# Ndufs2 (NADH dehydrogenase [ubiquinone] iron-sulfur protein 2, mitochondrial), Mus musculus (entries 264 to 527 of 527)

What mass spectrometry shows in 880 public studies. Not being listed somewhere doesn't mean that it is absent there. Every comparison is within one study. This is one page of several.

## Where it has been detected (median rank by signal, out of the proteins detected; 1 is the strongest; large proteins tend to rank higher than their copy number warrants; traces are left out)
- pulmonary artery smooth muscle cells  #1000 of 2200 (1 study)
- MutuDC cells  #1700 of 6400 (1 study)
- full-grown oocytes  #1200 of 3200 (2 studies, 1000 to 1400)
- bone marrow monocytes  #1400 of 4100 (1 study)
- nucleus pulposus  #1400 of 4300 (1 study)
- middle cerebral artery  #730 of 1100 (1 study)
- oocytes  #1300 of 3600 (5 studies, 850 to 1600)
- Hoxb8 progenitor cells  #1600 of 4800 (1 study)
- rod photoreceptors  #740 of 1100 (1 study)
- embryo head  #2000 of 7400 (1 study)
- dorsal root ganglion macrophages  #980 of 1900 (1 study)
- alveolar type 2 cells  #1400 of 3700 (1 study)
- Th17 cells  #1600 of 4600 (2 studies, 1100 to 2000)
- mIMCD-3 cells  #1600 of 5100 (2 studies, 1400 to 1800)
- colon enterocytes  #900 of 1500 (1 study)
- embryonic stem cells  #1600 of 5000 (25 studies, middle half 1300 to 2000)
- tenocytes  #1800 of 6200 (1 study)
- bone marrow-derived dendritic cells (Mus musculus with Murine coronavirus)  #1200 of 2600 (1 study)
- ML-1 cells  #2000 of 7000 (1 study)
- Hepa 1-6 cells  #1800 of 6100 (2 studies, 1700 to 2000)
- B16 cells  #1800 of 5600 (1 study)
- Pfa1 cells  #1500 of 4100 (1 study)
- bEnd.3 cells  #1700 of 5300 (2 studies, 1600 to 1900)
- morula  #1600 of 4300 (2 studies, 1500 to 1600)
- 3T3-L1 adipocytes  #1300 of 3000 (1 study)
- preCFU-E bone marrow progenitors  #1600 of 4400 (1 study)
- splenic CD4+ T cells  #1000 of 1700 (1 study)
- inhibitory forebrain neurons  #1600 of 3800 (1 study)
- blood basophils  #1500 of 3700 (1 study)
- oocytes and preimplantation embryos  #1300 of 2600 (1 study)
- bone marrow-derived dendritic cells  #1400 of 2900 (2 studies, 1200 to 1600)
- lacrimal gland  #990 of 1500 (1 study)
- LSK hematopoietic stem and progenitor cells  #1000 of 1500 (1 study)
- intestinal crypts  #1600 of 3800 (2 studies, 960 to 2300)
- aortic arch  #1200 of 1900 (2 studies)
- lens  #1500 of 3100 (2 studies, 790 to 2100)
- colon absorptive progenitor cells  #1100 of 1600 (1 study)
- midbrain  #1900 of 5100 (1 study)
- pre-B cells  #1500 of 3000 (2 studies, 1100 to 1900)
- skin fibroblasts  #2000 of 5400 (1 study)
- colon crypt stem cells  #1100 of 1600 (1 study)
- CGR8 cells  #2200 of 6000 (1 study)
- back skin dermis  #1200 of 1900 (1 study)
- lung tumor-derived cells  #1300 of 2000 (1 study)
- Hoxb8-FL cells  #1500 of 2600 (1 study)
- bone marrow neutrophils  #1900 of 4100 (2 studies, 1600 to 2100)
- ear dermis  #1300 of 2000 (1 study)
- lung adenocarcinoma cells  #2200 of 5500 (1 study)
- TtT/GF cells  #1300 of 2000 (1 study)
- LLC cells  #2200 of 5500 (1 study)
- renal proximal tubule cells  #1400 of 2000 (1 study)
- CLU177 cells  #1900 of 4100 (1 study)
- pancreatic cancer organoids  #2300 of 5100 (1 study)
- BMA3.1A7 cells  #2400 of 5500 (1 study)
- Hoxb8-derived neutrophils  #2000 of 3900 (1 study)
- Pfa1 embryonic fibroblasts  #1800 of 2800 (1 study)
- lung neutrophils  #2200 of 4000 (2 studies, 1600 to 2700)
- saliva  #1800 of 2700 (1 study)
- MPC3 cells  #1800 of 2500 (1 study)
- preMegE bone marrow progenitors  #2500 of 4200 (1 study)
- NIH-3T3 cells  #2900 of 5700 (5 studies, 2400 to 3300)
- activated splenocytes  #2700 of 5000 (1 study)
- fetal liver HSPCs  #2500 of 3800 (1 study)
- mast cells  #3600 of 6600 (1 study)
- mammary xenograft tumor (Homo sapiens with Mus musculus)  #4500 of 8100 (1 study)

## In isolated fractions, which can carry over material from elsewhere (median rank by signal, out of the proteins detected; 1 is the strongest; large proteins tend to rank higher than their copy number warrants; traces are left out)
- heart, integral membranes  #10 of 1100 (1 study)
- kidney, extracted fraction  #22 of 2300 (1 study)
- kidney, integral membranes  #26 of 1700 (1 study)
- heart, membranes  #52 of 3800 (2 studies, 31 to 74)
- skeletal muscle, integral membranes  #33 of 1100 (1 study)
- spleen, integral membranes  #49 of 2200 (1 study)
- prefrontal cortex, synaptic membranes  #65 of 3100 (1 study)
- forebrain, integral membranes  #72 of 1900 (1 study)
- kidney tubular epithelial cells, mitochondria  #65 of 1400 (1 study)
- brain, mitochondria  #95 of 2400 (3 studies, 80 to 140)
- brown adipose tissue, mitochondria  #65 of 1100 (7 studies, 44 to 91)
- striatum, synaptic membranes  #110 of 2700 (2 studies, 47 to 170)
- heart left ventricle, soluble fraction  #130 of 3800 (1 study)
- heart, mitochondria  #65 of 890 (15 studies, middle half 56 to 82)
- intestine, integral membranes  #98 of 1900 (1 study)
- urinary bladder, integral membranes  #100 of 1800 (1 study)
- cerebellum, synaptic membranes  #140 of 3000 (1 study)
- cerebral cortex, synaptosomes  #200 of 6400 (2 studies, 140 to 250)
- gastrocnemius muscle, soluble fraction  #160 of 4300 (1 study)
- hippocampus, synaptic membranes  #140 of 2900 (1 study)
- striatum, synaptic mitochondria  #84 of 1000 (1 study)
- brain, membranes  #170 of 3900 (3 studies, 140 to 210)
- brain, synaptic vesicles  #150 of 3100 (1 study)
- skeletal muscle, mitochondria  #51 of 340 (3 studies, 14 to 85)
- spinal cord, insoluble fraction  #180 of 3800 (1 study)
- cerebral cortex, synaptoneurosomes  #240 of 5500 (2 studies, 200 to 280)
- synaptosomes  #160 of 2300 (2 studies, 150 to 160)
- retina, membranes  #210 of 4200 (1 study)
- kidney, mitochondria  #110 of 1100 (2 studies, 92 to 130)
- brown adipocytes, mitochondria  #190 of 3200 (1 study)
- hippocampus, synaptosomes  #220 of 3900 (6 studies, 61 to 340)
- striatum synaptosomes, synaptosomes  #180 of 2500 (1 study)
- retina photoreceptor segments, photoreceptor segments  #200 of 3000 (1 study)
- skeletal muscle, myofibrillar fraction  #130 of 1100 (1 study)
- striatum, synaptosomes  #250 of 4300 (2 studies, 220 to 280)
- skeletal muscle, soluble fraction  #220 of 3100 (1 study)
- skeletal muscle, insoluble fraction  #170 of 1800 (1 study)
- primary hepatocytes, insoluble fraction  #190 of 2200 (1 study)
- brain and spinal cord, myelin  #280 of 4400 (1 study)
- intestinal organoids, mitochondria  #220 of 2700 (1 study)
- hippocampus, FACS-sorted mossy fiber synaptosomes  #220 of 2400 (1 study)
- brain, synaptoneurosomes  #290 of 4300 (1 study)
- cerebral cortex, synaptic membranes  #170 of 1100 (1 study)
- brain, myelin  #200 of 1600 (1 study)
- heart, decellularized extracellular matrix  #270 of 2600 (1 study)
- lung, integral membranes  #260 of 2200 (1 study)
- hippocampus, P2 membrane fraction  #310 of 2900 (1 study)
- liver, mitochondria  #230 of 1500 (8 studies, middle half 180 to 300)
- brain, synaptosomes  #250 of 1800 (1 study)
- liver, cytoplasm  #500 of 6600 (1 study)
- inferior colliculus, synaptosome-enriched P2 fraction  #430 of 4700 (1 study)
- GT1-7 cells, mitochondria  #370 of 3400 (1 study)
- kidney, nuclear extract  #560 of 7200 (1 study)
- GT1-7 cells, light organelle pellet  #400 of 3500 (1 study)
- triceps brachii muscle, soluble fraction  #180 of 720 (1 study)
- neocortex, polysomes  #320 of 2000 (1 study)
- cortical neuron soma, soma  #560 of 5800 (1 study)
- cerebellar neurons, axons  #250 of 1100 (1 study)
- brain microvessels, microvascular fragments  #750 of 9100 (1 study)
- bone marrow, membranes  #760 of 8500 (1 study)
- adipocytes, extracellular vesicles  #350 of 1800 (1 study)
- liver, membranes  #530 of 3500 (1 study)
- frontal cortex, synaptosomes  #510 of 3000 (1 study)
- splenic dendritic cells, intracellular compartment  #380 of 1500 (1 study)
- macrophages, ribosomes  #390 of 1400 (1 study)
- liver, nuclear extract  #840 of 6500 (1 study)
- mesothelial cells, membranes  #860 of 6000 (1 study)
- pancreas, soluble fraction  #710 of 4000 (1 study)
- embryonic stem cells, nucleus  #940 of 6700 (1 study)
- neocortex, 80S ribosomes  #540 of 2200 (1 study)
- hepatic stellate cells, membranes  #730 of 3900 (1 study)
- cerebral cortex, cytosol  #1100 of 8200 (1 study)
- cortical neuron neurites, neurites  #810 of 4500 (1 study)
- lung, nuclear extract  #1000 of 7400 (1 study)
- embryonic fibroblasts, membranes  #780 of 3700 (1 study)
- C2C12 cells, nucleus  #990 of 5800 (1 study)
- small intestinal epithelial cells, membranes  #1100 of 6400 (1 study)
- brain, nucleus  #800 of 3100 (1 study)
- tail tendon, soluble fraction  #750 of 2600 (1 study)
- stem cells, chromatin  #1000 of 4600 (1 study)
- primary myoblasts, cytoplasm  #1000 of 3800 (1 study)
- gonadal white adipocytes, culture medium  #1700 of 6900 (1 study)

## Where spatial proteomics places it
- mitochondrion  cortical neurons, kidney, liver, tibialis anterior muscle, E14TG2a cells, RAW264.7 cells

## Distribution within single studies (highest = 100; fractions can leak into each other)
- heart mitochondria 100, brown adipose tissue mitochondria 36, kidney mitochondria 29, liver mitochondria 23
- right ventricle 100, left atrium 49, right atrium 43, left ventricle 39
- heart 100, kidney 50, skeletal muscle 49, liver 44, down to spleen 34
- kidney 100, lung 11, spleen 3, thymus 2
- skeletal muscle 100, muscle-tendon junction 88, tendon 26
- heart 100, skeletal muscle 29, brain 27, kidney 20, down to lung 4
- dorsal spinal cord 100, dorsal root ganglion 33, sciatic nerve 23, paw skin 13
- fractions of 4T1 cells: motile vesicles 100, blebbisomes 76, 2800 g pellet 60, large extracellular vesicles 12, down to small extracellular vesicles 1

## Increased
- aorta segments of adult male Ldlr-/- mice; angiotensin II infusion vs saline: 2.8× (n=48)
- mouse Ba/F3 cells expressing FLT3-ITD with the insertion in the tyrosine kinase domain; quizartinib (24 h) vs untreated: 1.8× (n=4)
- brain of C57BL/6J mice; 4 weeks vs 1 week of age: 2.6× (n=9)
- brown adipose tissue of mice; 12 weeks high-fat diet vs chow diet, in wild type: 1.3× (n=4)
- C2C12 mouse myoblast cells; Zbed6 knockout vs wild type: 1.6×
- mouse embryonic fibroblasts and early iPSC colonies during reprogramming with Yamanaka factors; CYLD-deficient vs wild-type, day 4 of reprogramming: 1.7× (n=3)
- immortalized mouse embryonic fibroblasts; Clpp knockout vs control, both with non-targeting siRNA: 2.2× (n=3)
- immortalized mouse embryonic fibroblasts; Lonp1 siRNA knockdown (48 h) vs non-targeting siRNA: 9.6× (n=3)
- immortalized mouse embryonic fibroblasts; Clpp knockout plus Lonp1 knockdown vs control: 12× (n=3)
- immortalized mouse embryonic fibroblasts; Lonp1 siRNA knockdown vs non-targeting siRNA, both in Clpp knockout cells: 5× (n=3)
- mouse embryonic stem cell-derived gastruloids; 120 h vs 0 h: 1.6× (n=3)
- kidney of C57BL/6J mice; 4 weeks vs 1 week of age: 3.1× (n=10)
- liver of male C57BL/6 mice; NPLC0393 vs no NPLC0393, both with CCl4: 1.3× (n=3)
- oocyte-like cells (mini-oocytes) induced in culture from mouse embryonic stem cells vs fully grown oocytes collected from ovaries of mice; 4F mini-oocytes (day 21) vs in vivo fully grown oocytes: 2.1× (n=3)
- oocyte-like cells (mini-oocytes) induced in culture from mouse embryonic stem cells vs fully grown oocytes collected from ovaries of mice; 8F mini-oocytes (day 21) vs in vivo fully grown oocytes: 1.7× (n=3)
- mouse NIH/3T3 fibroblasts; cycloheximide vs control: 2× (n=4)
- primary hepatocytes isolated from liver of adult male C57BL/6NTac mice and 2D-cultured vs liver of adult male C57BL/6NTac mice; 24 h 2D culture of primary hepatocytes vs whole liver: 3× (n=8)
- subcutaneous white adipose tissue of male C57BL/6J mice; cold (5 °C) vs thermoneutral (30 °C), 3 weeks: 4× (n=5)
- white adipose tissue of mice; 5% protein vs 20% protein diet, both high-carbohydrate, wild type: 2.9× (n=4)

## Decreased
- 3T3-L1 adipocytes differentiated in culture; Lactobacillus reuteri lysate vs untreated, day 8 of differentiation: 1.5× (n=4)
- adipocyte-derived extracellular vesicles from epididymal white adipose tissue of male C57BL/6J mice, isolated by ultracentrifugation; obese vs lean mice, ultracentrifugation-isolated AdEVs: 1.9× (n=4)
- aorta of Ldlr-deficient mice; high-fat diet vs regular chow diet, 3 months: 1.5× (n=4)
- aorta of Ldlr-deficient mice; high-fat diet vs regular chow diet, 6 months: 1.6× (n=4)
- B cells purified from lymph nodes of adult C57BL/6 mice; anti-CD40 (40 h) vs naive: 1.6× (n=3)
- B cells purified from lymph nodes of adult C57BL/6 mice; anti-CD40 + IL-4 (40 h) vs naive: 1.8× (n=3)
- B cells purified from lymph nodes of adult C57BL/6 mice; anti-IgM + anti-CD40 (40 h) vs naive: 1.5× (n=3)
- B cells purified from lymph nodes of adult C57BL/6 mice; anti-IgM + anti-CD40 + IL-4 (40 h) vs naive: 1.7× (n=3)
- B cells purified from lymph nodes of adult C57BL/6 mice; anti-IgM + IL-4 (40 h) vs naive: 1.9× (n=3)
- brown adipose tissue of adult mice; germline Ucp1 knockout vs wild type: 1.8× (n=8)
- C2C12 mouse myotubes; sorafenib vs DMSO: 2.5× (n=3)
- naive CD4 T cells sorted from lymph nodes of mice; Cct8 knockout vs wild type, resting: 3.4× (n=3)
- cerebellum of adult mice; insulin glargine vs vehicle, in Atm knockout: 2.3× (n=3)
- EpCAM+ colonic epithelial cells sorted from distal colon of C57BL/6 mice; wild-type C. rodentium-attached cells (6 dpi) vs uninfected: 1.7× (n=3)
- EpCAM+ colonic epithelial cells sorted from distal colon of C57BL/6 mice; CRM12 C. rodentium-attached cells (6 dpi) vs uninfected: 1.5× (n=3)
- in vitro activated cytotoxic T lymphocytes from mouse, maintained in IL-2; Usp30 knockout vs wild type, IL-2 maintained: 2.2× (n=4)
- in vitro activated cytotoxic T lymphocytes from mouse, maintained in IL-2; Usp30 knockout vs wild type, both restimulated with anti-CD3 for 4.5 h: 2.1× (n=4)
- in vitro activated cytotoxic T lymphocytes from mouse, maintained in IL-2; Usp30 knockout vs wild type, both restimulated with anti-CD3 for 4.5 h plus cycloheximide: 2.2× (n=4)
- mouse embryonic fibroblasts and early iPSC colonies during reprogramming with Yamanaka factors; day 3 vs day 0 of reprogramming, CYLD-deficient: 1.6× (n=3)
- epididymal visceral white adipose tissue of mice; 8 weeks high-fat diet vs 8 weeks regular chow: 2.9× (n=5)
- epididymal visceral white adipose tissue of mice; 4 weeks high-fat diet then 4 weeks chow vs 8 weeks regular chow: 2.3× (n=5)
- hearts of 26-day-old Bud23 fl/fl mice; Bud23 knockout (Mck-Cre) vs Cre-negative littermate control: 1.6× (n=3)
- ultrapure mitochondria isolated from hearts of 17-week-old mice; Ssbp1 knockout vs control: 3.9× (n=5)
- heart tissue of mice; heterozygous Chchd10 mutant knock-in vs wild type: 2.2× (n=4)
- Percoll-purified mitochondria from hearts of mice; Polrmt knockout vs control: 3.5× (n=9)
- Percoll-purified mitochondria from hearts of mice; Tfam knockout vs control: 6× (n=2)
- Percoll-purified mitochondria from hearts of mice; Mterf4 knockout vs control: 5.9× (n=4)
- Percoll-purified mitochondria from hearts of mice; Lrpprc knockout vs control: 1.8× (n=3); this study has 2 more such comparisons
- Percoll-purified heart mitochondria of 12-week-old C57BL/6N mice; Slirp knockout vs wild type: 1.6× (n=5)
- heart tissue of mice; Barth syndrome model vs wild type, both given solvent: 2.2× (n=3)
- NP-40 soluble fraction of left ventricles of 14-17 week old mice; Rbm20 P635L knock-in vs wild type: 1.5× (n=6)
- NP-40 soluble fraction of left ventricles of 14-17 week old mice; Rbm20 R636Q knock-in vs wild type: 1.8× (n=6)
- left ventricular heart tissue of mice with cardiomyocyte-selective Rhot1/2 deletion or controls; cardiomyocyte Rhot1/2 knockout vs control, at 4 weeks of age: 1.6× (n=6)
- immortalized adult-derived mouse microglial (IMG) cells; LPS (24 h) vs untreated, in wild type cells: 1.6× (n=3)
- immortalized bone-marrow-derived macrophages from mice; Pam3CSK4 (100 ng/mL, 6 h) vs untreated: 2.6× (n=3)
- immortalized bone-marrow-derived macrophages from mice; extracellular Kdo2-lipid A (1 ng/mL, 24 h) vs untreated: 2× (n=3)
- immortalized bone-marrow-derived macrophages from mice; transfected Kdo2-lipid A (1 ng/mL, 24 h) vs untreated: 1.9× (n=3)
- immortalized bone-marrow-derived macrophages from mice; Pam3CSK4 priming then transfected Kdo2-lipid A vs untreated: 3× (n=3)
- immortalized bone-marrow-derived macrophages from mice; Pam3CSK4 priming then transfected lipid IVa vs untreated: 5.1× (n=3)
- intestinal epithelial cells isolated from the colon of mice; wild-type Citrobacter rodentium infection vs uninfected: 1.4× (n=2)
- kidney of adult mice; unilateral ureteral obstruction vs sham operation: 3.7× (n=5)
- mitochondria isolated from liver of adult C3H/HeJ mice; DEN-induced tumor vs nontumor tissue of DEN-treated mice: 1.7× (n=9)
- ultrapure mitochondria isolated from liver of adult male C57BL/6N mice on a chow diet; IMT vs vehicle, both on a chow diet: 2× (n=3)
- ultrapure mitochondria isolated from liver of adult male C57BL/6N mice on a high-fat diet; IMT vs vehicle, both on a high-fat diet: 2× (n=3)
- liver of mice; advanced NASH (fibrotic) vs normal: 1.6× (n=8)
- cytoplasmic fraction of livers from 3-month-old C57BL/6 mice; hepatocyte-specific Atg7 knockout vs control: 1.6×
- mouse macrophages in culture; Neisseria OMVs (50 µg/mL, 24 h) vs PBS: 2× (n=3)
- cultured primary mouse mast cells; IgE and IL-4 vs untreated: 1.5× (n=4)
- cultured primary mouse mast cells; IL-4 and IL-33 vs untreated: 1.7× (n=4)
- mouse RAW264.7 macrophage cell line; IFN-γ and LPS (24 h) vs untreated: 2.6× (n=3, technical repeats)
- right ventricle of mice; Pkp2 conditional knockout vs control: 1.8× (n=5)
- skeletal muscle of C57BL/6N mice; CAG-TFAM overexpression vs control: 3.9× (n=4)
- superior mesenteric artery of 14-week-old mice; smooth muscle-specific LRP1 knockout vs wild type: 1.9× (n=4)
- visceral white adipose tissue of adult male C57BL/6 mice; high-fat diet vs control diet: 1.6× (n=6)

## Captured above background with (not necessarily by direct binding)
- APEX2 proximity-labelling streptavidin pull-downs from mouse C2C12 myoblasts; Twinkle-APEX2 vs empty vector: quantified only in Twinkle-APEX2 (n=3)
- APEX2 proximity-labelling streptavidin pull-downs from mouse C2C12 myoblasts; Twinkle-K320E-APEX2 vs empty vector: quantified only in K320E-APEX2 (n=3)
- streptavidin pull-downs of mitochondrial proximity-labeled proteins from dissociated kidney cells of healthy C57BL/6 mice; photocatalyst CAT-S labeling vs no-catalyst control: 2.2× (n=3)
- antibody-guided proximity-labeling pull-downs from mouse RAW264.7 macrophage cells; SSBP1 antibody vs PABPC1 antibody: 3.4× (n=3)

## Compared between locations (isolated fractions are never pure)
- extracellular vesicles from mouse 4T1 breast cancer cells; MoVes vs small EVs: 160× higher (n=3)
- extracellular vesicles from mouse 4T1 breast cancer cells; MoVes vs large EVs: 7.3× higher (n=3)
- Mus musculus brain; MDVs vs parental mitochondria, PINK1 wild-type: 2.4× lower (n=3)
- Mus musculus brain; MDVs vs parental mitochondria, PINK1 knockout: 2.5× lower (n=3)
- Mus musculus; isolated brain endothelial cells vs full brain tissue: 1.7× lower (n=4)
- Mus musculus; GFP-positive interneurons vs GFP-negative cells, both from sham mice: 2× lower (n=6)
- Mus musculus; GFP-positive interneurons vs GFP-negative cells, both sham: 1.6× lower (n=6)
- Mus musculus; dorsal spinal cord vs dorsal root ganglia: 3× higher (n=6)
- Mus musculus mitochondria; heart vs brown adipose tissue: 3× higher (n=5)
- Mus musculus; heart vs skeletal muscle: 1.9× higher (n=4)
- laser-capture microdissected regions of mouse small intestine; crypt region (Paneth cell-enriched) vs smooth muscle: 3.8× lower (n=3)
- Mus musculus; kidney vs brain: 1.3× higher (n=2)
- Mus musculus; kidney vs brain: 1.4× higher (n=2)
- Mus musculus nuclear extract; kidney vs liver, ZT4: 1.7× higher (n=3)
- Mus musculus nuclear extract; kidney vs liver, ZT7: 3.8× higher (n=3)
- Mus musculus nuclear extract; kidney vs liver, ZT10: 1.9× higher (n=3)
- Mus musculus mitochondria; liver vs heart: 4.3× lower (n=5)
- Mus musculus; lung vs kidney: 11× lower (n=3)
- Mus musculus nuclear extract; lung vs liver, ZT7: 1.8× higher (n=3)
- Mus musculus nuclear extract; lung vs liver, ZT10: 2.8× lower (n=3)
- Mus musculus; mesangial cells vs endothelial cells: 1.7× higher (n=5)
- Mus musculus; preCFU-E vs preMegE, both wild type: 2× higher (n=3)
- Mus musculus; outer nuclear layer vs photoreceptor segments, in control mice: 8.7× lower (n=6)
- heart tissue of mice; right atrium vs right ventricle: 2.3× lower (n=3)
- Mus musculus; epithelial cell-enriched fraction vs whole jejunum tissue: 1.7× higher (n=9)
- Mus musculus T-cell blasts; TIS vs parental cell lysate: 3.1× lower (n=3)
- Mus musculus T-cell blasts; exosomes vs parental cell lysate: 50× lower (n=3)
- Mus musculus T-cell blasts; TIS vs parental cell lysate: 10× lower (n=3)
- soleus muscle of mice, dissected into parts; tendon vs central muscle: 3.7× lower (n=4)
- soleus muscle of mice, dissected into parts; tendon vs muscle-tendon junction: 4× lower (n=4)
- Mus musculus; thymus vs spleen: 1.6× lower (n=3)